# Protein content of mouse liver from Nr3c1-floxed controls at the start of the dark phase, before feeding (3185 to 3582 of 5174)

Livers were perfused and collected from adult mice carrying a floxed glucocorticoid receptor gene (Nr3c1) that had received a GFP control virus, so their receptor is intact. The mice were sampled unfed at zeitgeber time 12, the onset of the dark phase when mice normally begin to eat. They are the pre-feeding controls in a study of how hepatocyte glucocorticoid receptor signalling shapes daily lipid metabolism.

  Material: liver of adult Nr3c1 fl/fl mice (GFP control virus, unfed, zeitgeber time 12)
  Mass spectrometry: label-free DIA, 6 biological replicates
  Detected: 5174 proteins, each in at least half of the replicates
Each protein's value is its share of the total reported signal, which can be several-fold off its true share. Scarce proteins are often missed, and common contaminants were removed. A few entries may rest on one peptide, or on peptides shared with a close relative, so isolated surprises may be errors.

Mrps16 (Small ribosomal subunit protein bS16m): 15 ppm; Prkaca (cAMP-dependent protein kinase catalytic subunit alpha): 15 ppm; Cdc42bpb (Serine/threonine-protein kinase MRCK beta): 15 ppm; Hook3 (Protein Hook homolog 3): 15 ppm; Mtch1 (Mitochondrial carrier homolog 1): 15 ppm; Cirbp (Cold-inducible RNA-binding protein): 15 ppm; Ndufaf7 (Protein arginine methyltransferase NDUFAF7, mitochondrial): 15 ppm; Rab4b (Ras-related protein Rab-4B): 15 ppm; Gigyf2 (GRB10-interacting GYF protein 2): 15 ppm; Dnajc7 (DnaJ homolog subfamily C member 7): 15 ppm; Cadm1 (Cell adhesion molecule 1): 15 ppm; F12 (Coagulation factor XII): 15 ppm; Supt16h (FACT complex subunit SPT16): 15 ppm; Cnpy3 (Protein canopy homolog 3): 15 ppm; F10 (Coagulation factor X): 15 ppm; Slc40a1 (Ferroportin): 15 ppm, seen in 5 of 6; Lias (Lipoyl synthase, mitochondrial): 15 ppm; Plekha6 (Pleckstrin homology domain-containing family A member 6): 15 ppm; Mrpl44 (Large ribosomal subunit protein mL44): 15 ppm; Ik (Protein Red): 15 ppm; Ggt5 (Glutathione hydrolase 5 proenzyme): 15 ppm; Ppp2cb (Serine/threonine-protein phosphatase 2A catalytic subunit beta isoform): 15 ppm.
Gpr182 (G-protein coupled receptor 182): 15 ppm; Cdh1 (Cadherin-1): 15 ppm; Mcrip2 (MAPK regulated corepressor interacting protein 2): 15 ppm; Cherp (Calcium homeostasis endoplasmic reticulum protein): 15 ppm; Rab43 (Ras-related protein Rab-43): 15 ppm; Mfn1 (Mitofusin-1): 15 ppm; Dhx29 (ATP-dependent RNA helicase DHX29): 15 ppm; Mpi (Mannose-6-phosphate isomerase): 15 ppm; Csrp1 (Cysteine and glycine-rich protein 1): 15 ppm; Ago3 (Protein argonaute-3): 15 ppm; Znf638 (Zinc finger protein 638): 15 ppm; Gatb (Glutamyl-tRNA(Gln) amidotransferase subunit B, mitochondrial): 15 ppm, seen in 5 of 6; Huwe1 (E3 ubiquitin-protein ligase HUWE1): 15 ppm; Gsn (Gelsolin): 15 ppm; Jpt2 (Jupiter microtubule associated homolog 2): 15 ppm; Ube2h (Ubiquitin-conjugating enzyme E2 H): 15 ppm; Sorbs3 (Vinexin): 15 ppm; Cab39l (Calcium-binding protein 39-like): 15 ppm; Clca3a1 (Calcium-activated chloride channel regulator 3A-1): 15 ppm; Ciao2a (Cytosolic iron-sulfur assembly component 2A): 15 ppm; Rfk (Riboflavin kinase): 15 ppm; Tradd (Tumor necrosis factor receptor type 1-associated DEATH domain protein): 15 ppm.
Anxa3 (Annexin A3): 15 ppm; Gorasp1 (Golgi reassembly-stacking protein 1): 15 ppm; Scfd2 (Sec1 family domain-containing protein 2): 15 ppm; Commd9 (COMM domain-containing protein 9): 15 ppm; Dnajc19 (Mitochondrial import inner membrane translocase subunit TIM14): 15 ppm; Timm29 (Mitochondrial import inner membrane translocase subunit Tim29): 15 ppm; Ppfibp2 (Liprin-beta-2): 15 ppm; Tsnax (Translin-associated protein X): 15 ppm; Pithd1 (PITH domain-containing protein 1): 15 ppm; G6pdx (Glucose-6-phosphate 1-dehydrogenase X): 15 ppm; Dnajb4 (DnaJ homolog subfamily B member 4): 15 ppm; Nub1 (NEDD8 ultimate buster 1): 15 ppm; Septin6 (Septin-6): 15 ppm; Proc (Vitamin K-dependent protein C): 14 ppm; Nisch (Nischarin): 14 ppm; Vps37c (Vacuolar protein sorting-associated protein 37C): 14 ppm; Oxr1 (Oxidation resistance protein 1): 14 ppm; Csrp3 (Cysteine and glycine-rich protein 3): 14 ppm; Mob2 (MOB kinase activator 2): 14 ppm; Gvin1 (Interferon-induced very large GTPase 1): 14 ppm; Ube3c (Ubiquitin-protein ligase E3C): 14 ppm; Ccz1 (Vacuolar fusion protein CCZ1 homolog): 14 ppm.
Lage3 (EKC/KEOPS complex subunit Lage3): 14 ppm; C4bpa (C4b-binding protein): 14 ppm; Wdr5 (WD repeat-containing protein 5): 14 ppm; Epb41l5 (Band 4.1-like protein 5): 14 ppm; Sptlc1 (Serine palmitoyltransferase 1): 14 ppm, seen in 5 of 6; Eif4e2 (Eukaryotic translation initiation factor 4E type 2): 14 ppm; Itm2b (Integral membrane protein 2B): 14 ppm; Stam (Signal transducing adapter molecule 1): 14 ppm; Vamp5 (Vesicle-associated membrane protein 5): 14 ppm, seen in 5 of 6; Ccar1 (Cell division cycle and apoptosis regulator protein 1): 14 ppm; Uqcc5 (Ubiquinol-cytochrome c reductase complex assembly factor 5): 14 ppm; Brcc3 (Lys-63-specific deubiquitinase BRCC36): 14 ppm; Fam114a1 (Protein Noxp20): 14 ppm; Sil1 (Nucleotide exchange factor SIL1): 14 ppm; Yme1l1 (ATP-dependent zinc metalloprotease YME1L1): 14 ppm; Vmp1 (Vacuole membrane protein 1): 14 ppm; Pf4 (Platelet factor 4): 14 ppm; Chaf1a (Chromatin assembly factor 1 subunit A): 14 ppm, seen in 4 of 6; Naa10 (N-alpha-acetyltransferase 10): 14 ppm; Scyl2 (SCY1-like protein 2): 14 ppm; Pkp3 (Plakophilin-3): 14 ppm; Polr3b (DNA-directed RNA polymerase III subunit RPC2): 14 ppm, seen in 4 of 6.
Pnkd (Probable thioesterase PNKD): 14 ppm; Eny2 (Transcription and mRNA export factor ENY2): 14 ppm; Ciapin1 (Anamorsin): 14 ppm; Miga2 (Mitoguardin 2): 14 ppm; Mgst3 (Glutathione S-transferase 3, mitochondrial): 14 ppm; Plin2 (Perilipin-2): 14 ppm; Tp53bp2 (Apoptosis-stimulating of p53 protein 2): 14 ppm, seen in 5 of 6; Apoa5 (Apolipoprotein A-V): 14 ppm; Gopc (Golgi-associated PDZ and coiled-coil motif-containing protein): 14 ppm; Ubtf (Nucleolar transcription factor 1): 14 ppm; Ube2r2 (Ubiquitin-conjugating enzyme E2 R2): 14 ppm; Fxr1 (RNA-binding protein FXR1): 14 ppm; Prkaa1 (5'-AMP-activated protein kinase catalytic subunit alpha-1): 14 ppm; Sars2 (Serine--tRNA ligase, mitochondrial): 14 ppm; Cyp17a1 (Steroid 17-alpha-hydroxylase/17,20 lyase): 14 ppm; Aarsd1 (Alanyl-tRNA editing protein Aarsd1): 14 ppm; Nup35 (Nucleoporin NUP35): 14 ppm; Ilvbl (2-hydroxyacyl-CoA lyase 2): 14 ppm; Mlxipl (Carbohydrate-responsive element-binding protein): 14 ppm; Rex1bd (Required for excision 1-B domain-containing protein): 14 ppm; Vps28 (Vacuolar protein sorting-associated protein 28 homolog): 14 ppm; Elavl2/Elavl4 (ELAV-like protein 2): 14 ppm.
Nectin2 (Nectin-2): 14 ppm; Sgpp1 (Sphingosine-1-phosphate phosphatase 1): 14 ppm, seen in 5 of 6; Degs1 (Sphingolipid delta(4)-desaturase DES1): 14 ppm; Eif2b1 (Translation initiation factor eIF2B subunit alpha): 14 ppm; Bet1 (BET1 homolog): 14 ppm; Ripk1 (Receptor-interacting serine/threonine-protein kinase 1): 14 ppm; Rbbp7 (Histone-binding protein RBBP7): 14 ppm; Parp12 (Protein mono-ADP-ribosyltransferase PARP12): 14 ppm; Aldh3b3/Aldh3b1 (Aldehyde dehydrogenase family 3 member B3): 14 ppm; C1rl (Complement C1r subcomponent-like protein): 14 ppm; Copz2 (Coatomer subunit zeta-2): 14 ppm; Nup155 (Nuclear pore complex protein Nup155): 14 ppm; Stxbp2 (Syntaxin-binding protein 2): 14 ppm; Stat2 (Signal transducer and activator of transcription 2): 14 ppm; Bco2 (Carotenoid-cleaving dioxygenase, mitochondrial): 14 ppm; Clns1a (Methylosome subunit pICln): 14 ppm; Tmem115 (Transmembrane protein 115): 14 ppm; Mtpap (Poly(A) RNA polymerase, mitochondrial): 14 ppm; Sart3 (Spliceosome associated factor 3, U4/U6 recycling protein): 14 ppm; Dnajb2 (DnaJ homolog subfamily B member 2): 14 ppm; Tspan4 (Tetraspanin-4): 14 ppm; Nae1 (NEDD8-activating enzyme E1 regulatory subunit): 14 ppm.
Ergic2 (Endoplasmic reticulum-Golgi intermediate compartment protein 2): 14 ppm; Agt (Angiotensinogen): 14 ppm; Ccdc22 (Coiled-coil domain-containing protein 22): 14 ppm; Tap2 (Antigen peptide transporter 2): 14 ppm; Slc27a4 (Long-chain fatty acid transport protein 4): 14 ppm; Thop1 (Thimet oligopeptidase): 14 ppm; Rnf5 (E3 ubiquitin-protein ligase RNF5): 14 ppm; Ldhb (L-lactate dehydrogenase B chain): 14 ppm; Dmac2l (ATP synthase subunit s, mitochondrial): 14 ppm; Sar1a (Small COPII coat GTPase SAR1A): 14 ppm; Smpdl3a (Cyclic GMP-AMP phosphodiesterase SMPDL3A): 14 ppm; Nup62 (Nuclear pore glycoprotein p62): 14 ppm; Epb41l3 (Band 4.1-like protein 3): 14 ppm; Msrb2 (Methionine-R-sulfoxide reductase B2, mitochondrial): 14 ppm; Rpusd3 (Mitochondrial mRNA pseudouridine synthase Rpusd3): 14 ppm; Zpr1 (Zinc finger protein ZPR1): 14 ppm; Atp6v0a1 (V-type proton ATPase 116 kDa subunit a 1): 14 ppm; Eipr1 (EARP and GARP complex-interacting protein 1): 14 ppm; Esyt2 (Extended synaptotagmin-2): 14 ppm; Bid (BH3-interacting domain death agonist): 14 ppm; Q99KU6 (Bombesin receptor-activated protein C6orf89 homolog): 14 ppm, seen in 3 of 6; Taok3 (Serine/threonine-protein kinase TAO3): 14 ppm.
Ppp6r1 (Serine/threonine-protein phosphatase 6 regulatory subunit 1): 14 ppm; Abhd5 (1-acylglycerol-3-phosphate O-acyltransferase ABHD5): 14 ppm; Vps26b (Vacuolar protein sorting-associated protein 26B): 14 ppm; Fhip2a (FHF complex subunit HOOK interacting protein 2A): 14 ppm; Trappc5 (Trafficking protein particle complex subunit 5): 14 ppm; Cavin1 (Caveolae-associated protein 1): 14 ppm; Armc10 (Armadillo repeat-containing protein 10): 14 ppm; Znrf2 (E3 ubiquitin-protein ligase ZNRF2): 14 ppm; Bag5 (BAG family molecular chaperone regulator 5): 14 ppm; Nek7 (Serine/threonine-protein kinase Nek7): 14 ppm; Colgalt1 (Procollagen galactosyltransferase 1): 14 ppm; Usp15 (Ubiquitin carboxyl-terminal hydrolase 15): 13 ppm; Nfib (Nuclear factor 1 B-type): 13 ppm; Hax1 (HCLS1-associated protein X-1): 13 ppm; Lrba (Lipopolysaccharide-responsive and beige-like anchor protein): 13 ppm; Arpin (Arpin): 13 ppm; Odr4 (Protein odr-4 homolog): 13 ppm; Alas1 (5-aminolevulinate synthase, non-specific, mitochondrial): 13 ppm; Mb (Myoglobin): 13 ppm, seen in 4 of 6; Afg1l (AFG1-like ATPase): 13 ppm; Sema4g (Semaphorin-4G): 13 ppm; Tmem126b (Complex I assembly factor TMEM126B, mitochondrial): 13 ppm.
Sec22a (Vesicle-trafficking protein SEC22a): 13 ppm, seen in 5 of 6; Skic8 (Superkiller complex protein 8): 13 ppm; Hccs (Holocytochrome c-type synthase): 13 ppm; Pip4p1 (Type 1 phosphatidylinositol 4,5-bisphosphate 4-phosphatase): 13 ppm; Eif3m (Eukaryotic translation initiation factor 3 subunit M): 13 ppm; Pygb (Glycogen phosphorylase, brain form): 13 ppm; Tma7 (Translation machinery-associated protein 7): 13 ppm; Smad1 (Mothers against decapentaplegic homolog 1): 13 ppm; Agk (Acylglycerol kinase, mitochondrial): 13 ppm; Prps2 (Ribose-phosphate pyrophosphokinase 2): 13 ppm; Parp10 (Protein mono-ADP-ribosyltransferase PARP10): 13 ppm; Ipo4 (Importin-4): 13 ppm; Mrps11 (Small ribosomal subunit protein uS11m): 13 ppm; Yipf4 (Protein YIPF4): 13 ppm, seen in 5 of 6; Cdc42ep1 (Cdc42 effector protein 1): 13 ppm; Chmp1a (Charged multivesicular body protein 1a): 13 ppm; Cpsf3 (Cleavage and polyadenylation specificity factor subunit 3): 13 ppm; Ddx42 (ATP-dependent RNA helicase DDX42): 13 ppm; Kpna2 (Importin subunit alpha-1): 13 ppm; Alox12 (Polyunsaturated fatty acid lipoxygenase ALOX12): 13 ppm; Plrg1 (Pleiotropic regulator 1): 13 ppm; Gpr180 (Integral membrane protein GPR180): 13 ppm.
Prkab1 (5'-AMP-activated protein kinase subunit beta-1): 13 ppm; Pnpla8 (Calcium-independent phospholipase A2-gamma): 13 ppm; Tnpo3 (Transportin-3): 13 ppm; Hmgn5 (High mobility group nucleosome-binding domain-containing protein 5): 13 ppm; Nop2 (28S rRNA (cytosine-C(5))-methyltransferase): 13 ppm; Tmem160 (Transmembrane protein 160): 13 ppm; Dcaf7 (DDB1- and CUL4-associated factor 7): 13 ppm; Grb14 (Growth factor receptor-bound protein 14): 13 ppm; Cox15 (Heme A synthase COX15): 13 ppm; Dynlrb1 (Dynein light chain roadblock-type 1): 13 ppm; Tcf25 (Ribosome quality control complex subunit TCF25): 13 ppm; Pisd (Phosphatidylserine decarboxylase proenzyme, mitochondrial): 13 ppm; Borcs5 (BLOC-1-related complex subunit 5): 13 ppm; Washc5 (WASH complex subunit 5): 13 ppm; Mrpl30 (Large ribosomal subunit protein uL30m): 13 ppm; Nrdc (Nardilysin): 13 ppm; Pawr (PRKC apoptosis WT1 regulator protein): 13 ppm; Lrrfip2 (Leucine-rich repeat flightless-interacting protein 2): 13 ppm; Gpaa1 (GPI-anchor transamidase component GPAA1): 13 ppm; Tmed1 (Transmembrane emp24 domain-containing protein 1): 13 ppm; C1s1 (Complement C1s-1 subcomponent): 13 ppm; Gosr2 (Golgi SNAP receptor complex member 2): 13 ppm.
Ppm1f (Protein phosphatase 1F): 13 ppm; Slc4a4 (Electrogenic sodium bicarbonate cotransporter 1): 13 ppm; Parp1 (Poly [ADP-ribose] polymerase 1): 13 ppm; Abca8b (ABC-type organic anion transporter ABCA8B): 13 ppm; Ppp1r12a (Protein phosphatase 1 regulatory subunit 12A): 13 ppm; Slc30a1 (Proton-coupled zinc antiporter SLC30A1): 13 ppm; Tm9sf1 (Transmembrane 9 superfamily member 1): 13 ppm; Sdhaf1 (Succinate dehydrogenase assembly factor 1, mitochondrial): 13 ppm; Ldlrap1 (Low density lipoprotein receptor adapter protein 1): 13 ppm; Ssrp1 (FACT complex subunit SSRP1): 13 ppm; Tprg1l (Tumor protein p63-regulated gene 1-like protein): 13 ppm; Cog6 (Conserved oligomeric Golgi complex subunit 6): 13 ppm; Abcd1 (ATP-binding cassette sub-family D member 1): 13 ppm; Nid2 (Nidogen-2): 13 ppm; Il1r1 (Interleukin-1 receptor type 1): 13 ppm; Bnip3 (BCL2/adenovirus E1B 19 kDa protein-interacting protein 3): 13 ppm; C5 (Complement C5): 13 ppm; Dctn4 (Dynactin subunit 4): 13 ppm; Kdsr (3-ketodihydrosphingosine reductase): 13 ppm; Wdr77 (Methylosome protein WDR77): 13 ppm; Ppp4r2 (Serine/threonine-protein phosphatase 4 regulatory subunit 2): 13 ppm; Usp24 (Ubiquitin carboxyl-terminal hydrolase 24): 13 ppm.
Cpsf2 (Cleavage and polyadenylation specificity factor subunit 2): 13 ppm; Wdr33 (pre-mRNA 3' end processing protein WDR33): 13 ppm; Slc39a4 (Zinc transporter ZIP4): 13 ppm; Brox (BRO1 domain-containing protein BROX): 13 ppm; Dpp9 (Dipeptidyl peptidase 9): 13 ppm; Naa30 (N-alpha-acetyltransferase 30): 13 ppm; C1qc (Complement C1q subcomponent subunit C): 13 ppm, seen in 5 of 6; Snrnp40 (U5 small nuclear ribonucleoprotein 40 kDa protein): 13 ppm; Crat (Carnitine O-acetyltransferase): 13 ppm; Pla2g15 (Lysosomal phospholipase A and acyltransferase): 13 ppm; Ppp1r2 (Protein phosphatase inhibitor 2): 13 ppm; Washc2 (WASH complex subunit 2): 13 ppm; Lmf2 (Lipase maturation factor 2): 13 ppm; Nhlrc3 (NHL repeat-containing protein 3): 13 ppm; H2ac21 (Histone H2A type 2-B): 13 ppm; Vps4a (Vacuolar protein sorting-associated protein 4A): 13 ppm; Dennd5b (DENN domain-containing protein 5B): 13 ppm; Ccny (Cyclin-Y): 13 ppm; Fars2 (Phenylalanine--tRNA ligase, mitochondrial): 13 ppm; Dhx36 (ATP-dependent DNA/RNA helicase DHX36): 13 ppm; Nup107 (Nuclear pore complex protein Nup107): 12 ppm; Mrps31 (Small ribosomal subunit protein mS31): 12 ppm.
Tfcp2 (Alpha-globin transcription factor CP2): 12 ppm, seen in 5 of 6; Serpinf1 (Pigment epithelium-derived factor): 12 ppm; Eif1b (Eukaryotic translation initiation factor 1b): 12 ppm; Usp19 (Ubiquitin carboxyl-terminal hydrolase 19): 12 ppm; Ube2j1 (Ubiquitin-conjugating enzyme E2 J1): 12 ppm; Stx8 (Syntaxin-8): 12 ppm; Tmem177 (Transmembrane protein 177): 12 ppm, seen in 5 of 6; Arap1 (Arf-GAP with Rho-GAP domain, ANK repeat and PH domain-containing protein 1): 12 ppm; D3Ertd751e (UPF0462 protein C4orf33 homolog): 12 ppm, seen in 5 of 6; Glyr1 (Cytokine-like nuclear factor N-PAC): 12 ppm; Prune1 (Exopolyphosphatase PRUNE1): 12 ppm; Mrpl32 (Large ribosomal subunit protein bL32m): 12 ppm; Cradd (Death domain-containing protein CRADD): 12 ppm; Numa1 (Nuclear mitotic apparatus protein 1): 12 ppm; Als2 (Alsin): 12 ppm; Commd8 (COMM domain-containing protein 8): 12 ppm; Ubxn7 (UBX domain-containing protein 7): 12 ppm; Ptpn1 (Tyrosine-protein phosphatase non-receptor type 1): 12 ppm; Arhgef12 (Rho guanine nucleotide exchange factor 12): 12 ppm; Saysd1 (SAYSvFN domain-containing protein 1): 12 ppm; Cds2 (Phosphatidate cytidylyltransferase 2): 12 ppm; Rasip1 (Ras-interacting protein 1): 12 ppm.
Fibp (Acidic fibroblast growth factor intracellular-binding protein): 12 ppm, seen in 5 of 6; Trappc2l (Trafficking protein particle complex subunit 2-like protein): 12 ppm; Tfr2 (Transferrin receptor protein 2): 12 ppm; Rnf14 (E3 ubiquitin-protein ligase RNF14): 12 ppm; Ppih (Peptidyl-prolyl cis-trans isomerase H): 12 ppm; Atg5 (Autophagy protein 5): 12 ppm; Tagln (Transgelin): 12 ppm; Nmnat1 (Nicotinamide/nicotinic acid mononucleotide adenylyltransferase 1): 12 ppm; Ibtk (Inhibitor of Bruton tyrosine kinase): 12 ppm; Tgfbi (Transforming growth factor-beta-induced protein ig-h3): 12 ppm; Gtf2i (General transcription factor II-I): 12 ppm; Ogt (UDP-N-acetylglucosamine--peptide N-acetylglucosaminyltransferase 110 kDa subunit): 12 ppm; Mvb12a (Multivesicular body subunit 12A): 12 ppm; Wdr45 (WD repeat domain phosphoinositide-interacting protein 4): 12 ppm; Stk24 (Serine/threonine-protein kinase 24): 12 ppm; Lamtor5 (Ragulator complex protein LAMTOR5): 12 ppm; Myo1e (Unconventional myosin-Ie): 12 ppm; Ptpn21 (Tyrosine-protein phosphatase non-receptor type 21): 12 ppm; H2-Ab1 (H-2 class II histocompatibility antigen, A beta chain): 12 ppm; Art4 (Ecto-ADP-ribosyltransferase 4): 12 ppm; Slc39a14 (Metal cation symporter ZIP14): 12 ppm; Sdsl (Serine dehydratase-like): 12 ppm.
Nrn1 (Neuritin): 12 ppm, seen in 5 of 6; Baiap2l1 (BAR/IMD domain-containing adapter protein 2-like 1): 12 ppm; Rimoc1 (RAB7A-interacting MON1-CCZ1 complex subunit 1): 12 ppm; Vps37b (Vacuolar protein sorting-associated protein 37B): 12 ppm; Ap3d1 (AP-3 complex subunit delta-1): 12 ppm; Dtymk (Thymidylate kinase): 12 ppm; Elac2 (Zinc phosphodiesterase ELAC protein 2): 12 ppm; Acp2 (Lysosomal acid phosphatase): 12 ppm; Rapgef4 (Rap guanine nucleotide exchange factor 4): 12 ppm; Slc25a44 (Solute carrier family 25 member 44): 12 ppm; Snw1 (SNW domain-containing protein 1): 12 ppm; Pla2g6 (85/88 kDa calcium-independent phospholipase A2): 12 ppm; Atpaf1 (ATP synthase mitochondrial F1 complex assembly factor 1): 12 ppm; Tbc1d9b (TBC1 domain family member 9B): 12 ppm; Vasp (Vasodilator-stimulated phosphoprotein): 12 ppm; Exosc1 (Exosome complex component CSL4): 12 ppm; Rwdd1 (RWD domain-containing protein 1): 12 ppm; Smarcb1 (SWI/SNF-related matrix-associated actin-dependent regulator of chromatin subfamily B member 1): 12 ppm; Ptgs1 (Prostaglandin G/H synthase 1): 12 ppm; Pkp4 (Plakophilin-4): 12 ppm; Gsk3b (Glycogen synthase kinase-3 beta): 12 ppm; Rock1 (Rho-associated protein kinase 1): 12 ppm.
Ubac2 (Ubiquitin-associated domain-containing protein 2): 12 ppm; Wdr91 (WD repeat-containing protein 91): 12 ppm; Mcu (Calcium uniporter protein, mitochondrial): 12 ppm; Arih1 (E3 ubiquitin-protein ligase ARIH1): 12 ppm; Lamtor2 (Ragulator complex protein LAMTOR2): 12 ppm; Aak1 (AP2-associated protein kinase 1): 12 ppm; Q6PIU9 (Uncharacterized protein FLJ45252 homolog): 12 ppm; Chn2 (Beta-chimaerin): 12 ppm; Ank3 (Ankyrin-3): 12 ppm; Phkg2 (Phosphorylase b kinase gamma catalytic chain, liver/testis isoform): 12 ppm; Prrc2c (Protein PRRC2C): 12 ppm; Smc3 (Structural maintenance of chromosomes protein 3): 12 ppm; Naa25 (N-alpha-acetyltransferase 25, NatB auxiliary subunit): 12 ppm; Pals1 (Protein PALS1): 12 ppm; Cdk5 (Cyclin-dependent kinase 5): 12 ppm; Acot9 (Acyl-coenzyme A thioesterase 9, mitochondrial): 12 ppm; Raver1 (Ribonucleoprotein PTB-binding 1): 12 ppm; Tapt1 (Transmembrane anterior posterior transformation protein 1): 12 ppm; Tcerg1 (Transcription elongation regulator 1): 12 ppm; Cwf19l1 (CWF19-like protein 1): 12 ppm; Hmgb3 (High mobility group protein B3): 12 ppm, seen in 5 of 6; Fundc2 (FUN14 domain-containing protein 2): 12 ppm.
Diaph2 (Protein diaphanous homolog 2): 12 ppm; Cfi (Complement factor I): 12 ppm; Gprin3 (G protein-regulated inducer of neurite outgrowth 3): 12 ppm; Vps35l (VPS35 endosomal protein-sorting factor-like): 12 ppm; Mtif3 (Translation initiation factor IF-3, mitochondrial): 12 ppm; Otud6b (Deubiquitinase OTUD6B): 12 ppm; Son (Protein SON): 12 ppm; Fscn1 (Fascin): 12 ppm; Abcb6 (ATP-binding cassette sub-family B member 6): 12 ppm; Exosc6 (Exosome complex component MTR3): 12 ppm; Sdr42e1 (Short-chain dehydrogenase/reductase family 42E member 1): 12 ppm; Tsr2 (Pre-rRNA-processing protein TSR2 homolog): 12 ppm; Smarcc1 (SWI/SNF complex subunit SMARCC1): 12 ppm; Kank2 (KN motif and ankyrin repeat domain-containing protein 2): 12 ppm; Cpeb2 (Cytoplasmic polyadenylation element-binding protein 2): 12 ppm; Mapk14 (Mitogen-activated protein kinase 14): 12 ppm; P06330 (Ig heavy chain V region AC38 205.12): 12 ppm; Rabif (Guanine nucleotide exchange factor MSS4): 12 ppm; Flnc (Filamin-C): 12 ppm, seen in 3 of 6; Ikbkg (NF-kappa-B essential modulator): 12 ppm; Srxn1 (Sulfiredoxin-1): 12 ppm; Dennd5a (DENN domain-containing protein 5A): 12 ppm, seen in 5 of 6.
Usp47 (Ubiquitin carboxyl-terminal hydrolase 47): 12 ppm; Pdgfrb (Platelet-derived growth factor receptor beta): 12 ppm; Cpsf6 (Cleavage and polyadenylation specificity factor subunit 6): 12 ppm; U2af1l4 (Splicing factor U2AF 26 kDa subunit): 12 ppm; Plpp1 (Phospholipid phosphatase 1): 12 ppm, seen in 5 of 6; Tlcd4 (TLC domain-containing protein 4): 12 ppm; Myo1d (Unconventional myosin-Id): 12 ppm; Snapin (SNARE-associated protein Snapin): 12 ppm; Zfyve1 (Zinc finger FYVE domain-containing protein 1): 12 ppm; Prorsd1 (Prolyl-tRNA synthetase associated domain-containing protein 1): 12 ppm; Spart (Spartin): 12 ppm; Trappc12 (Trafficking protein particle complex subunit 12): 12 ppm; Vti1b (Vesicle transport through interaction with t-SNAREs homolog 1B): 12 ppm; Drap1 (Dr1-associated corepressor): 12 ppm; Pi4k2a (Phosphatidylinositol 4-kinase type 2-alpha): 12 ppm; Ppm1g (Protein phosphatase 1G): 12 ppm; Vps18 (Vacuolar protein sorting-associated protein 18 homolog): 12 ppm; Ktn1 (Kinectin): 12 ppm; Bloc1s5 (Biogenesis of lysosome-related organelles complex 1 subunit 5): 12 ppm, seen in 5 of 6; Myo1f (Unconventional myosin-If): 12 ppm; Ube2g1 (Ubiquitin-conjugating enzyme E2 G1): 12 ppm; Pcna (Proliferating cell nuclear antigen): 12 ppm.
Coro1a (Coronin-1A): 12 ppm; Trip4 (Activating signal cointegrator 1): 11 ppm.